Title: Protein composition of cerebrospinal fluid from non-pregnant women

Cerebrospinal fluid was collected from non-pregnant women during spinal anaesthesia for elective surgery, before any anaesthetic was given, and cells were removed by centrifugation. CSF is largely an ultrafiltrate of blood plasma, with additional proteins secreted by the choroid plexus, meninges and brain. These women served as the reference group in a study of CSF in normal and preeclamptic pregnancy.

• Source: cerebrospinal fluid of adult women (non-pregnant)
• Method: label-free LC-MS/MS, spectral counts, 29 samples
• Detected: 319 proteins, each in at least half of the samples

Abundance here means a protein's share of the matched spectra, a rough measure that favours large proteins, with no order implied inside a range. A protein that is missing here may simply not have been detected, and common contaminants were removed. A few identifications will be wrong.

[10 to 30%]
ALB (Albumin).

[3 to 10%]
C3 (Complement C3); TF (Serotransferrin).

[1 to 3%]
A2M (Alpha-2-macroglobulin); CFH (Complement factor H); CHGB (Secretogranin-1); CP (Ceruloplasmin); CST3 (Cystatin-C); FN1 (Fibronectin); GSN (Gelsolin); IGHG1 (Immunoglobulin heavy constant gamma 1); IGKC (Immunoglobulin kappa constant); PTGDS (Prostaglandin-H2 D-isomerase); SERPINA1 (Alpha-1-antitrypsin); SPARCL1 (SPARC-like protein 1).

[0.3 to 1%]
A1BG (Alpha-1B-glycoprotein); AGT (Angiotensinogen); AHSG (Alpha-2-HS-glycoprotein); APLP1 (Amyloid beta precursor like protein 1); APOA1 (Apolipoprotein A-I); APOD (Apolipoprotein D); APOE (Apolipoprotein E); APOH (Beta-2-glycoprotein 1); APP (Amyloid-beta precursor protein); C1S (Complement C1s subcomponent); C4A (Complement C4-A); C4B (Complement C4-B); C7 (Complement component C7); CFB (Complement factor B); CHGA (Chromogranin-A); CHL1 (Neural cell adhesion molecule L1-like protein); CLSTN1 (Calsyntenin-1); CLU (Clusterin); CNDP1 (Beta-Ala-His dipeptidase); CNTN1 (Contactin-1); CRTAC1 (Cartilage acidic protein 1); DKK3 (Dickkopf-related protein 3); EFEMP1 (EGF-containing fibulin-like extracellular matrix protein 1); ENPP2 (Autotaxin).
F2 (Prothrombin); FBLN1 (Fibulin-1); FCGBP (IgGFc-binding protein); FGA (Fibrinogen alpha chain); FGB (Fibrinogen beta chain); GC (Vitamin D-binding protein); HP (Haptoglobin); HPX (Hemopexin); HRG (Histidine-rich glycoprotein); IGFBP7 (Insulin-like growth factor-binding protein 7); IGHA1 (Immunoglobulin heavy constant alpha 1); IGHG2 (Immunoglobulin heavy constant gamma 2); IGHG3 (Immunoglobulin heavy constant gamma 3); IGHG4 (Immunoglobulin heavy constant gamma 4); IGLC2 (Ig lambda-2 chain C regions); ITIH2 (Inter-alpha-trypsin inhibitor heavy chain H2); KLK6 (Kallikrein-6); KNG1 (Kininogen-1); LGALS3BP (Galectin-3-binding protein); NCAM1 (Neural cell adhesion molecule 1); NELL2 (Protein kinase C-binding protein NELL2); NRCAM (Neuronal cell adhesion molecule); ORM1 (Alpha-1-acid glycoprotein 1); PLG (Plasminogen).
SCG2 (Secretogranin-2); SCG3 (Secretogranin-3); SERPINA3 (Alpha-1-antichymotrypsin); SERPINC1 (Antithrombin-III); SERPINF1 (Pigment epithelium-derived factor); SPP1 (Osteopontin); TTR (Transthyretin); VGF (Neurosecretory protein VGF).

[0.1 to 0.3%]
AFM (Afamin); ALDOA (Fructose-bisphosphate aldolase A); ALDOC (Fructose-bisphosphate aldolase C); AMBP (Protein AMBP); APLP2 (Amyloid beta precursor like protein 2); APOA4 (Apolipoprotein A-IV); AZGP1 (Zinc-alpha-2-glycoprotein); B2M (Beta-2-microglobulin); B4GAT1 (Beta-1,4-glucuronyltransferase 1); BASP1 (Brain acid soluble protein 1); BCAN (Brevican core protein); C1R (Complement C1r subcomponent); C5 (Complement C5); C6 (Complement component C6); C9 (Complement component C9); CACNA2D1 (Voltage-dependent calcium channel subunit alpha-2/delta-1); CADM1 (Cell adhesion molecule 1); CADM3 (Cell adhesion molecule 3); CADM4 (Cell adhesion molecule 4); CALR (Calreticulin); CD14 (Monocyte differentiation antigen CD14); CDH2 (Cadherin-2); CFI (Complement factor I); CLEC3B (Tetranectin); CNTN2 (Contactin-2); COL1A1 (Collagen alpha-1(I) chain); COL1A2 (Collagen alpha-2(I) chain); COL6A1 (Collagen alpha-1(VI) chain); CPE (Carboxypeptidase E).
CTSD (Cathepsin D); DAG1 (Dystroglycan 1); ECM1 (Extracellular matrix protein 1); ENDOD1 (Endonuclease domain-containing 1 protein); EPHA4 (Ephrin type-A receptor 4); F12 (Coagulation factor XII); F5 (Coagulation factor V); FAM3C (Protein FAM3C); FAT2 (Protocadherin Fat 2); FGG (Fibrinogen gamma chain); GM2A (Ganglioside GM2 activator); HSPG2 (Basement membrane-specific heparan sulfate proteoglycan core protein); IGFBP2 (Insulin-like growth factor-binding protein 2); IGFBP6 (Insulin-like growth factor-binding protein 6); IGHM (Immunoglobulin heavy constant mu); IGLL5 (Immunoglobulin lambda-like polypeptide 5); ITIH1 (Inter-alpha-trypsin inhibitor heavy chain H1); ITIH4 (Inter-alpha-trypsin inhibitor heavy chain H4); LDHB (L-lactate dehydrogenase B chain); LSAMP (Limbic system-associated membrane protein); LUM (Lumican); MCAM (Cell surface glycoprotein MUC18); MEGF8 (Multiple epidermal growth factor-like domains protein 8); MMP2 (72 kDa type IV collagenase); NCAM2 (Neural cell adhesion molecule 2); NCAN (Neurocan core protein); NEGR1 (Neuronal growth regulator 1); NEO1 (Neogenin); NFASC (Neurofascin).
NPC2 (NPC intracellular cholesterol transporter 2); NPTXR (Neuronal pentraxin receptor); NRXN1 (Neurexin-1); NRXN2 (Neurexin-2); NRXN3 (Neurexin-3); NTM (Neurotrimin); OGN (Mimecan); OPCML (Opioid-binding protein/cell adhesion molecule); ORM2 (Alpha-1-acid glycoprotein 2); PAM (Peptidyl-glycine alpha-amidating monooxygenase); PCOLCE (Procollagen C-endopeptidase enhancer 1); PCSK1N (ProSAAS); PEBP1 (Phosphatidylethanolamine-binding protein 1); PGLYRP2 (N-acetylmuramoyl-L-alanine amidase); PKM (Pyruvate kinase PKM); PLTP (Phospholipid transfer protein); PON1 (Serum paraoxonase/arylesterase 1); PRNP (Major prion protein); PROS1 (Vitamin K-dependent protein S); PTPRS (Receptor-type tyrosine-protein phosphatase S); PTPRZ1 (Receptor-type tyrosine-protein phosphatase zeta); RBP4 (Retinol-binding protein 4); RELN (Reelin); RNASE1 (Ribonuclease pancreatic); SCG5 (Neuroendocrine protein 7B2); SEMA7A (Semaphorin-7A); SERPINA6 (Corticosteroid-binding globulin); SERPIND1 (Heparin cofactor 2); SERPINF2 (Alpha-2-antiplasmin).
SERPING1 (Plasma protease C1 inhibitor); SEZ6 (Seizure protein 6 homolog); SEZ6L (Seizure 6-like protein); SEZ6L2 (Seizure 6-like protein 2); SIRPA (Tyrosine-protein phosphatase non-receptor type substrate 1); SOD1 (Superoxide dismutase [Cu-Zn]); SOD3 (Extracellular superoxide dismutase [Cu-Zn]); SPARC (SPARC); TGOLN2 (Trans-Golgi network integral membrane protein 2); THY1 (Thy-1 membrane glycoprotein); TIMP2 (Metalloproteinase inhibitor 2); TMEM132A (Transmembrane protein 132A); TNXB (Tenascin-X); VSTM2A (V-set and transmembrane domain-containing protein 2A); VTN (Vitronectin); WFIKKN2 (WAP, Kazal, immunoglobulin, Kunitz and NTR domain-containing protein 2).

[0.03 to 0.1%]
ACTB/ACTG1 (Actin, cytoplasmic 1); ADAM22 (Disintegrin and metalloproteinase domain-containing protein 22); ADGRL1 (Adhesion G protein-coupled receptor L1); AEBP1 (Adipocyte enhancer-binding protein 1); AGA (N(4)-(beta-N-acetylglucosaminyl)-L-asparaginase); ALCAM (CD166 antigen); APOA2 (Apolipoprotein A-II); ATRN (Attractin); AXL (Tyrosine-protein kinase receptor UFO); BPNT2 (Golgi-resident adenosine 3',5'-bisphosphate 3'-phosphatase); BTD (Biotinidase); C1QB (Complement C1q subcomponent subunit B); C1QC (Complement C1q subcomponent subunit C); C1QTNF3 (Complement C1q tumor necrosis factor-related protein 3); C1RL (Complement C1r subcomponent-like protein); C2 (Complement C2); C8A (Complement component C8 alpha chain); C8B (Complement component C8 beta chain); CADM2 (Cell adhesion molecule 2); CANT1 (Soluble calcium-activated nucleotidase 1); CD163 (Scavenger receptor cysteine-rich type 1 protein M130); CD55 (Complement decay-accelerating factor); CD59 (CD59 glycoprotein); CD99L2 (CD99 antigen-like protein 2); CDH13 (Cadherin-13); CFD (Complement factor D); CFHR1 (Complement factor H-related protein 1); CGREF1 (Cell growth regulator with EF hand domain protein 1); CHI3L1 (Chitinase-3-like protein 1); CLSTN3 (Calsyntenin-3).
CNTNAP2 (Contactin-associated protein-like 2); CNTNAP4 (Contactin-associated protein-like 4); COL18A1 (Collagen alpha-1(XVIII) chain); CPB2 (Carboxypeptidase B2); CPQ (Carboxypeptidase Q); CSF1R (Macrophage colony-stimulating factor 1 receptor); CTSH (Pro-cathepsin H); CTSL (Procathepsin L); DCC (Netrin receptor DCC); DCN (Decorin); DNER (Delta and Notch-like epidermal growth factor-related receptor); ECM2 (Extracellular matrix protein 2); F10 (Coagulation factor X); FBLN2 (Fibulin-2); FBLN5 (Fibulin-5); FETUB (Fetuin-B); FSTL1 (Follistatin-related protein 1); FSTL4 (Follistatin-related protein 4); GDA (Guanine deaminase); GFRA2 (GDNF family receptor alpha-2); GOLM1 (Golgi membrane protein 1); GPR158 (Metabotropic glycine receptor); HABP2 (Factor VII-activating protease); HBA1 (Hemoglobin subunit alpha); HBB (Hemoglobin subunit beta); HYOU1 (Hypoxia up-regulated protein 1); ICAM5 (Intercellular adhesion molecule 5); IGF2 (Insulin-like growth factor 2); IGFBP4 (Insulin-like growth factor-binding protein 4); IGHA2 (Immunoglobulin heavy constant alpha 2).
IGHV1-46 (Immunoglobulin heavy variable 1-46); IGHV3-23 (Immunoglobulin heavy variable 3-23); IGHV3-7 (Immunoglobulin heavy variable 3-7); IGHV4-34 (Immunoglobulin heavy variable 4-34); IGKV1-5 (Immunoglobulin kappa variable 1-5); IGKV2D-28 (Immunoglobulin kappa variable 2D-28); IGKV3-11 (Immunoglobulin kappa variable 3-11); IGKV3-20 (Immunoglobulin kappa variable 3-20); IGLC7 (Immunoglobulin lambda constant 7); IGLV3-21 (Immunoglobulin lambda variable 3-21); IGSF8 (Immunoglobulin superfamily member 8); ISLR (Immunoglobulin superfamily containing leucine-rich repeat protein); ITIH5 (Inter-alpha-trypsin inhibitor heavy chain H5); KLKB1 (Plasma kallikrein); L1CAM (Neural cell adhesion molecule L1); LCAT (Phosphatidylcholine-sterol acyltransferase); LMAN2 (Vesicular integral-membrane protein VIP36); LRG1 (Leucine-rich alpha-2-glycoprotein); LRRC4B (Leucine-rich repeat-containing protein 4B); LTBP4 (Latent-transforming growth factor beta-binding protein 4); LY6H (Lymphocyte antigen 6H); MDH1 (Malate dehydrogenase, cytoplasmic); MEGF10 (Multiple epidermal growth factor-like domains protein 10); MFAP4 (Microfibril-associated glycoprotein 4); NPTX1 (Neuronal pentraxin-1); NUCB1 (Nucleobindin-1); OLFML3 (Olfactomedin-like protein 3); OMD (Osteomodulin); PAPLN (Papilin); PARK7 (Parkinson disease protein 7).
PCDH1 (Protocadherin-1); PENK (Proenkephalin-A); PI16 (Peptidase inhibitor 16); PIK3IP1 (Phosphoinositide-3-kinase-interacting protein 1); PLXDC2 (Plexin domain-containing protein 2); POMGNT1 (Protein O-linked-mannose beta-1,2-N-acetylglucosaminyltransferase 1); PRKCSH (Glucosidase 2 subunit beta); PRRT3 (Proline-rich transmembrane protein 3); PSAP (Prosaposin); PTPRD (Receptor-type tyrosine-protein phosphatase delta); PTPRN2 (Receptor-type tyrosine-protein phosphatase N2); QSOX1 (Sulfhydryl oxidase 1); RGMB (Repulsive guidance molecule B); RNASE4 (Ribonuclease 4); RNASET2 (Ribonuclease T2); SERPINA5 (Plasma serine protease inhibitor); SERPINI1 (Neuroserpin); SPOCK1 (Testican-1); SPOCK2 (Testican-2); SULF2 (Extracellular sulfatase Sulf-2); TGFBI (Transforming growth factor-beta-induced protein ig-h3); TMSB4X (Thymosin beta-4); TPI1 (Triosephosphate isomerase); UBB/UBC/RPS27A/… (Polyubiquitin-B); VSTM2B (V-set and transmembrane domain-containing protein 2B).

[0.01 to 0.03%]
AGRN (Agrin); ATP6AP1 (V-type proton ATPase subunit S1); ATP6AP2 (Renin receptor); CCN3 (CCN family member 3); CDH4 (Cadherin-4); COL6A3 (Collagen alpha-3(VI) chain); COLEC12 (Collectin-12); CTBS (Di-N-acetylchitobiase); CTSB (Cathepsin B); EFNB2 (Ephrin-B2); ENO2 (Gamma-enolase); EPHA7 (Ephrin type-A receptor 7); FMOD (Fibromodulin); GASK1B (Golgi-associated kinase 1B); GOT1 (Aspartate aminotransferase, cytoplasmic); GPR37 (Prosaposin receptor GPR37); HPR (Haptoglobin-related protein); IGKV2-30 (Immunoglobulin kappa variable 2-30); IGKV4-1 (Immunoglobulin kappa variable 4-1); LTBP1 (Latent-transforming growth factor beta-binding protein 1); OMG (Oligodendrocyte-myelin glycoprotein); PEBP4 (Phosphatidylethanolamine-binding protein 4); PLXNB2 (Plexin-B2); PTPRF (Receptor-type tyrosine-protein phosphatase F).
PTPRG (Receptor-type tyrosine-protein phosphatase gamma); SELENOP (Selenoprotein P); SERPINA7 (Thyroxine-binding globulin); TAFA5 (Chemokine-like protein TAFA-5); TNFRSF21 (Tumor necrosis factor receptor superfamily member 21); TNR (Tenascin-R).

Plasma-derived proteins such as albumin, transferrin, complement C3 and immunoglobulins make up much of the list, as expected for CSF. Alongside them sit proteins made within the central nervous system, including prostaglandin-H2 D-isomerase (beta-trace, a classic CSF marker), cystatin C, chromogranins, secretogranins and neural adhesion molecules such as contactin-1, NrCAM and NCAM1. Values are each protein's share of the total spectral counts, not absolute amounts.